**obg (GTPase Obg) in Streptomyces coelicolor**

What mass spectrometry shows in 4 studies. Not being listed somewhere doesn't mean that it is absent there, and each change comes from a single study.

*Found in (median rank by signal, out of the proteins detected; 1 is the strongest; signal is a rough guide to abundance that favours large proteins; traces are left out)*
- cultured cells	rank 1200 of 1800 (3 studies, 1100 to 1300)

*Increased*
- 41 h vs 29 h after inoculation (after vs before phosphate depletion) [mycelium of Streptomyces coelicolor M145 from batch fermentations]: 4x (n=3)

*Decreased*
- wblC deletion vs wild type, both treated with tetracycline [70S ribosome fractions from Streptomyces coelicolor A3(2) wblC deletion mutant cells vs 70S ribosome fractions from wild-type Streptomyces coelicolor A3(2) cells]: 2x (n=4)